## Nuclear extract versus cytosolic fraction in E14 mouse embryonic stem cells [1-159 of 319]

E14 mouse embryonic stem cells were split into two fractions by mild detergent lysis and centrifugation. The cytosolic fraction is the post-nuclear supernatant. The nuclear extract is the material released from the isolated nuclei by 420 mM KCl and then dialysed. Comparing the two shows which proteins are enriched in the salt-soluble nuclear compartment relative to the cytosol.

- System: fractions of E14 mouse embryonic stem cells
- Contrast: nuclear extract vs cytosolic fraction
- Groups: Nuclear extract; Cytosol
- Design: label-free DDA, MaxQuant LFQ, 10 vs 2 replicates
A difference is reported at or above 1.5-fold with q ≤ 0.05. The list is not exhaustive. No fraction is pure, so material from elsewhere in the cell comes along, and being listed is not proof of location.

Of 1975 proteins compared, 213 were higher and 106 lower in “Nuclear extract” than in “Cytosol”.

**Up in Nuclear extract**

| gene | accession | description | fold | replicates agreeing | q |
| --- | --- | --- | --- | --- | --- |
| Psip1 | Q99JF8 | PC4 and SFRS1-interacting protein | 130× | 10/10 | 0.01 |
| Sall4 | Q8BX22 | Sal-like protein 4 | 120× | 10/10 | 0.01 |
| Brd4 | Q9ESU6 | Bromodomain-containing protein 4 | 110× | 10/10 | 0.01 |
| Top1 | Q04750 | DNA topoisomerase 1 | 110× | 10/10 | 0.03 |
| Hmga1 | P17095 | High mobility group protein HMG-I/HMG-Y | 78× | 10/10 | 0.02 |
| Usp48 | Q3V0C5 | Ubiquitin carboxyl-terminal hydrolase 48 | 59× | 10/10 | 0.03 |
| Smchd1 | Q6P5D8 | Structural maintenance of chromosomes flexible hinge domain-containing protein 1 | 58× | 10/10 | 0.02 |
| Vrk1 | Q80X41 | Serine/threonine-protein kinase VRK1 | 56× | 10/10 | 0.02 |
| Top2a | Q01320 | DNA topoisomerase 2-alpha | 52× | 10/10 | 0.03 |
| Esrrb | Q61539 | Steroid hormone receptor ERR2 | 51× | 10/10 | 0.02 |
| Smarca5 | Q91ZW3 | SWI/SNF-related matrix-associated actin-dependent regulator of chromatin subfamily A member 5 | 34× | 10/10 | 0.01 |
| Mdc1 | Q5PSV9 | Mediator of DNA damage checkpoint protein 1 | 33× | 10/10 | 0.02 |
| Ubtf | P25976 | Nucleolar transcription factor 1 | 33× | 10/10 | 0.01 |
| Rif1 | Q6PR54 | Telomere-associated protein RIF1 | 33× | 10/10 | 0.03 |
| Mki67 | E9PVX6 | Proliferation marker protein Ki-67 | 32× | 10/10 | 0.01 |
| Dnmt1 | P13864 | DNA (cytosine-5)-methyltransferase 1 | 28× | 10/10 | 0.02 |
| Thrap3 | Q569Z6 | Thyroid hormone receptor-associated protein 3 | 28× | 10/10 | 0.03 |
| Jarid2 | Q62315 | Protein Jumonji | 27× | 10/10 | 0.03 |
| Pds5b | Q4VA53 | Sister chromatid cohesion protein PDS5 homolog B | 24× | 10/10 | 0.02 |
| Bclaf1 | Q8K019 | Bcl-2-associated transcription factor 1 | 24× | 10/10 | 0.02 |
| Rbpj | P31266 | Recombining binding protein suppressor of hairless | 22× | 10/10 | 0.02 |
| Kifc1 | Q9QWT9 | Kinesin-like protein KIFC1 | 22× | 10/10 | 0.03 |
| Tpx2 | A2APB8 | Targeting protein for Xklp2 | 21× | 10/10 | 0.03 |
| Hells | Q60848 | Lymphocyte-specific helicase | 18× | 10/10 | 0.02 |
| Morc3 | F7BJB9 | MORC family CW-type zinc finger protein 3 | 18× | 10/10 | 0.03 |
| Morf4l1 | P60762 | Mortality factor 4-like protein 1 | 18× | 10/10 | 0.03 |
| Nup188 | Q6ZQH8 | Nucleoporin NUP188 | 16× | 10/10 | 0.04 |
| Utp20 | Q5XG71 | Small subunit processome component 20 homolog | 16× | 10/10 | 0.03 |
| Lig3 | P97386 | DNA ligase 3 | 16× | 10/10 | 0.05 |
| Chd4 | Q6PDQ2 | Chromodomain-helicase-DNA-binding protein 4 | 15× | 10/10 | 0.03 |
| Srrm1 | Q52KI8 | Serine/arginine repetitive matrix protein 1 | 15× | 10/10 | 0.04 |
| Ckap5 | A2AGT5 | Cytoskeleton-associated protein 5 | 15× | 10/10 | 0.04 |
| Tet1 | Q3URK3 | Methylcytosine dioxygenase TET1 | 14× | 10/10 | 0.02 |
| Plec | Q9QXS1 | Plectin | 14× | 10/10 | 0.04 |
| Kif2c | Q922S8 | Kinesin-like protein KIF2C | 14× | 10/10 | 0.03 |
| Acin1 | Q9JIX8 | Apoptotic chromatin condensation inducer in the nucleus | 14× | 10/10 | 0.03 |
| Wdr33 | Q8K4P0 | pre-mRNA 3' end processing protein WDR33 | 14× | 10/10 | 0.02 |
| Arid1a | A2BH40 | AT-rich interactive domain-containing protein 1A | 13× | 10/10 | 0.02 |
| Ppp1r10 | Q80W00 | Serine/threonine-protein phosphatase 1 regulatory subunit 10 | 12× | 10/10 | 0.03 |
| Pnn | O35691 | Pinin | 12× | 10/10 | 0.02 |
| Jmjd1c | Q69ZK6 | Probable JmjC domain-containing histone demethylation protein 2C | 12× | 10/10 | 0.04 |
| Rbm15 | Q0VBL3 | RNA-binding protein 15 | 12× | 10/10 | 0.03 |
| Prpf40a | Q9R1C7 | Pre-mRNA-processing factor 40 homolog A | 12× | 10/10 | 0.04 |
| Cpsf7 | Q8BTV2 | Cleavage and polyadenylation specificity factor subunit 7 | 11× | 10/10 | 0.03 |
| Prpf6 | Q91YR7 | Pre-mRNA-processing factor 6 | 11× | 10/10 | 0.04 |
| Anln | Q8K298 | Anillin | 11× | 10/10 | 0.04 |
| Znf638 | Q61464 | Zinc finger protein 638 | 10× | 10/10 | 0.03 |
| Atrx | Q61687 | Transcriptional regulator ATRX | 10× | 10/10 | 0.04 |
| Cstf3 | Q99LI7 | Cleavage stimulation factor subunit 3 | 10× | 10/10 | 0.03 |
| Khdrbs1 | Q60749 | KH domain-containing, RNA-binding, signal transduction-associated protein 1 | 9.8× | 10/10 | 0.03 |
| Scrib | Q80U72 | Protein scribble homolog | 9.6× | 10/10 | 0.04 |
| Xab2 | Q9DCD2 | Pre-mRNA-splicing factor SYF1 | 9.4× | 10/10 | 0.03 |
| U2surp | Q6NV83 | U2 snRNP-associated SURP motif-containing protein | 9.3× | 10/10 | 0.04 |
| Gatad2a | Q8CHY6 | Transcriptional repressor p66 alpha | 9× | 10/10 | 0.03 |
| Dhx8 | A2A4P0 | ATP-dependent RNA helicase DHX8 | 8.9× | 10/10 | 0.03 |
| Tjp1 | P39447 | Tight junction protein 1 | 8.9× | 10/10 | 0.03 |

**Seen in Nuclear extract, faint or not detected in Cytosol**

| gene name | accession | protein | replicates detected |
| --- | --- | --- | --- |
| Dek | Q7TNV0 | Protein DEK | 10/10 |
| Nsd1 | O88491 | Histone-lysine N-methyltransferase, H3 lysine-36 specific | 10/10 |
| LRWD1 | Q8BUI3 | Leucine-rich repeat and WD repeat-containing protein 1 | 10/10 |
| Orc3 | Q9JK30 | Origin recognition complex subunit 3 | 10/10 |
| Kif20b | Q80WE4 | Kinesin-like protein KIF20B | 10/10 |
| Kif4 | P33174 | Chromosome-associated kinesin KIF4 | 10/10 |
| Orc1 | Q9Z1N2 | Origin recognition complex subunit 1 | 10/10 |
| Rybp | Q8CCI5 | RING1 and YY1-binding protein | 10/10 |
| Bend3 | Q6PAL0 | BEN domain-containing protein 3 | 9/10 |
| Top2b | Q64511 | DNA topoisomerase 2-beta | 10/10 |
| Trrap | Q80YV3 | Transformation/transcription domain-associated protein | 10/10 |
| Orc2 | Q60862 | Origin recognition complex subunit 2 | 10/10 |
| Brd3 | Q8K2F0 | Bromodomain-containing protein 3 | 10/10 |
| Ylpm1 | Q9R0I7 | YLP motif-containing protein 1 | 10/10 |
| Uhrf1 | Q8VDF2 | E3 ubiquitin-protein ligase UHRF1 | 10/10 |
| Yy1 | Q00899 | Transcriptional repressor protein YY1 | 10/10 |
| Chd7 | A2AJK6 | Chromodomain-helicase-DNA-binding protein 7 | 10/10 |
| Hmgn1 | P18608 | Non-histone chromosomal protein HMG-14 | 10/10 |
| Orc4 | O88708 | Origin recognition complex subunit 4 | 10/10 |
| Cmas | Q99KK2 | N-acylneuraminate cytidylyltransferase | 10/10 |
| H1-4 | P43274 | Histone H1.4 | 10/10 |
| Champ1 | Q8K327 | Chromosome alignment-maintaining phosphoprotein 1 | 10/10 |
| Rad21 | Q61550 | Double-strand-break repair protein rad21 homolog | 10/10 |
| Hmgn2 | P09602 | Non-histone chromosomal protein HMG-17 | 10/10 |
| Sall1 | Q9ER74 | Sal-like protein 1 | 10/10 |
| Atad5 | Q4QY64 | ATPase family AAA domain-containing protein 5 | 10/10 |
| Mfap1b/Mfap1a | C0HKD9 | Microfibrillar-associated protein 1B | 10/10 |
| Terf1 | P70371 | Telomeric repeat-binding factor 1 | 10/10 |
| Baz1a | O88379 | Bromodomain adjacent to zinc finger domain protein 1A | 10/10 |
| Baz1b | Q9Z277 | Tyrosine-protein kinase BAZ1B | 10/10 |
| Phf6 | Q9D4J7 | PHD finger protein 6 | 10/10 |
| Kdm5b | Q80Y84 | Lysine-specific demethylase 5B | 10/10 |
| Dbn1 | Q9QXS6 | Drebrin | 9/10 |
| Prpf38a | Q4FK66 | Pre-mRNA-splicing factor 38A | 10/10 |
| Dnttip2 | Q8R2M2 | Deoxynucleotidyltransferase terminal-interacting protein 2 | 10/10 |
| Dmap1 | Q9JI44 | DNA methyltransferase 1-associated protein 1 | 10/10 |
| Taf6 | Q62311 | Transcription initiation factor TFIID subunit 6 | 10/10 |
| Ubp1 | Q811S7 | Upstream-binding protein 1 | 8/10 |
| Kat7 | Q5SVQ0 | Histone acetyltransferase KAT7 | 10/10 |
| Ncoa5 | Q91W39 | Nuclear receptor coactivator 5 | 10/10 |
| Znf219 | Q6IQX8 | Zinc finger protein 219 | 10/10 |
| Brd8 | Q8R3B7 | Bromodomain-containing protein 8 | 10/10 |
| Pwwp3a | Q6DID5 | PWWP domain-containing DNA repair factor 3A | 10/10 |
| Ep400 | Q8CHI8 | E1A-binding protein p400 | 10/10 |
| Zmym4 | A2A791 | Zinc finger MYM-type protein 4 | 9/10 |
| Nfrkb | Q6PIJ4 | Nuclear factor related to kappa-B-binding protein | 10/10 |
| Chd1l | Q9CXF7 | Chromodomain-helicase-DNA-binding protein 1-like | 10/10 |
| Tfip11 | Q9ERA6 | Tuftelin-interacting protein 11 | 10/10 |

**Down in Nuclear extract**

| gene name | protein id | protein name | fold | replicates agreeing | q |
| --- | --- | --- | --- | --- | --- |
| Pdcd6ip | Q9WU78 | Programmed cell death 6-interacting protein | 64× | 7/7 | 0.02 |
| Ube4b | Q9ES00 | Ubiquitin conjugation factor E4 B | 43× | 5/5 | 0.02 |
| Aspscr1 | Q8VBT9 | Tether containing UBX domain for GLUT4 | 24× | 4/4 | 0.02 |
| Huwe1 | Q7TMY8 | E3 ubiquitin-protein ligase HUWE1 | 20× | 8/8 | 0.03 |
| Usp15 | Q8R5H1 | Ubiquitin carboxyl-terminal hydrolase 15 | 19× | 5/5 | 0.03 |
| Diaph1 | O08808 | Protein diaphanous homolog 1 | 19× | 4/4 | 0.02 |
| Uba6 | Q8C7R4 | Ubiquitin-like modifier-activating enzyme 6 | 19× | 6/6 | 0.02 |
| Psmd5 | Q8BJY1 | 26S proteasome non-ATPase regulatory subunit 5 | 18× | 6/6 | 0.04 |
| Ubr7 | Q8BU04 | Putative E3 ubiquitin-protein ligase UBR7 | 17× | 4/4 | 0.04 |
| Ube2z | Q3UE37 | Ubiquitin-conjugating enzyme E2 Z | 16× | 4/4 | 0.03 |
| Anxa5 | P48036 | Annexin A5 | 16× | 2/2 | 0.04 |
| Tubb6 | Q922F4 | Tubulin beta-6 chain | 15× | 9/9 | 0.04 |
| Psme4 | Q5SSW2 | Proteasome activator complex subunit 4 | 15× | 6/6 | 0.03 |
| Gsto1 | O09131 | Glutathione S-transferase omega-1 | 15× | 3/3 | 0.02 |
| Psmd8 | Q9CX56 | 26S proteasome non-ATPase regulatory subunit 8 | 12× | 10/10 | 0.04 |
| Arhgap1 | Q5FWK3 | Rho GTPase-activating protein 1 | 12× | 4/4 | 0.04 |
| Bag6 | Q9Z1R2 | Large proline-rich protein BAG6 | 11× | 6/6 | 0.05 |
| Xpot | Q9CRT8 | Exportin-T | 11× | 5/5 | 0.03 |
| Anxa11 | P97384 | Annexin A11 | 10× | 5/5 | 0.05 |
| Ppp6c | Q9CQR6 | Serine/threonine-protein phosphatase 6 catalytic subunit | 10× | 3/3 | 0.04 |
| Myg1 | Q9JK81 | MYG1 exonuclease | 10× | 6/6 | 0.04 |
| Plin3 | Q9DBG5 | Perilipin-3 | 9.5× | 5/5 | 0.03 |
| Anxa7 | Q07076 | Annexin A7 | 9.2× | 5/5 | 0.03 |
| Adk | P55264 | Adenosine kinase | 9.2× | 3/3 | 0.03 |
| Thumpd1 | Q99J36 | THUMP domain-containing protein 1 | 9.1× | 5/5 | 0.03 |
| Ranbp3 | Q9CT10 | Ran-binding protein 3 | 8.7× | 4/4 | 0.03 |
| Mvp | Q9EQK5 | Major vault protein | 8.6× | 6/6 | 0.04 |
| Acot7 | Q91V12 | Cytosolic acyl coenzyme A thioester hydrolase | 8.5× | 5/5 | 0.03 |
| Xpo5 | Q924C1 | Exportin-5 | 8.4× | 6/6 | 0.04 |
| Trmt1 | Q3TX08 | tRNA (guanine(26)-N(2))-dimethyltransferase | 8.3× | 3/3 | 0.03 |
| Cndp2 | Q9D1A2 | Cytosolic non-specific dipeptidase | 8× | 6/6 | 0.05 |
| Ube2o | Q6ZPJ3 | (E3-independent) E2 ubiquitin-conjugating enzyme UBE2O | 8× | 5/5 | 0.04 |
| Tsn | Q62348 | Translin | 7.8× | 8/8 | 0.04 |
| Nrdc | Q8BHG1 | Nardilysin | 7.7× | 3/3 | 0.04 |
| Spr | Q64105 | Sepiapterin reductase | 7.6× | 5/5 | 0.04 |
| Galk1 | Q9R0N0 | Galactokinase | 7.3× | 5/5 | 0.03 |
| Ttll12 | Q3UDE2 | Tubulin--tyrosine ligase-like protein 12 | 7.2× | 5/5 | 0.03 |
| Bpnt1 | Q9Z0S1 | 3'(2'),5'-bisphosphate nucleotidase 1 | 7.1× | 4/4 | 0.03 |
| Psme2 | P97372 | Proteasome activator complex subunit 2 | 6.8× | 5/5 | 0.04 |
| Fabp5 | Q05816 | Fatty acid-binding protein 5 | 6.7× | 5/5 | 0.04 |
| Tbcb | Q9D1E6 | Tubulin-folding cofactor B | 6.7× | 5/5 | 0.04 |
| Got1 | P05201 | Aspartate aminotransferase, cytoplasmic | 6.6× | 5/5 | 0.03 |
| Ppp1r2 | Q9DCL8 | Protein phosphatase inhibitor 2 | 6.6× | 6/6 | 0.04 |
| Gnl1 | P36916 | Guanine nucleotide-binding protein-like 1 | 6.5× | 4/4 | 0.03 |
| Psmc1 | P62192 | 26S proteasome regulatory subunit 4 | 6.5× | 8/8 | 0.05 |
| Dcps | Q9DAR7 | m7GpppX diphosphatase | 6.5× | 5/5 | 0.04 |
| Uchl3/Uchl4 | Q9JKB1 | Ubiquitin carboxyl-terminal hydrolase isozyme L3 | 6.5× | 5/5 | 0.04 |
| Xpo7 | Q9EPK7 | Exportin-7 | 6.4× | 5/5 | 0.04 |
| Heatr3 | Q8BQM4 | HEAT repeat-containing protein 3 | 6.3× | 8/8 | 0.03 |
| Nudcd1 | Q6PIP5 | NudC domain-containing protein 1 | 6.3× | 8/8 | 0.05 |
| Psme1 | P97371 | Proteasome activator complex subunit 1 | 6.2× | 5/5 | 0.03 |
| Tuba1b | P05213 | Tubulin alpha-1B chain | 6.2× | 10/10 | 0.05 |
| Crlf3 | Q9Z2L7 | Cytokine receptor-like factor 3 | 6.2× | 5/5 | 0.03 |
| Tubb2b | Q9CWF2 | Tubulin beta-2B chain | 6.2× | 10/10 | 0.05 |
| Otub1 | Q7TQI3 | Ubiquitin thioesterase OTUB1 | 6.1× | 5/5 | 0.03 |

Proteins enriched in the nuclear extract include chromatin and DNA-replication factors: topoisomerases, origin recognition complex subunits ORC1-3, DNMT1, HELLS, BRD4 and SMARCA5. The embryonic stem cell transcription factors SALL4 and ESRRB are also strongly enriched. Proteins higher in the cytosol prominently include the ubiquitin-proteasome system (HUWE1, UBE4B, USP15, PSMD5/8, PSME4), along with annexins and the nuclear-export receptors XPO5 and XPOT, which shuttle between nucleus and cytoplasm. Because the nuclear fraction is a salt extract, tightly chromatin-bound proteins may be under-represented.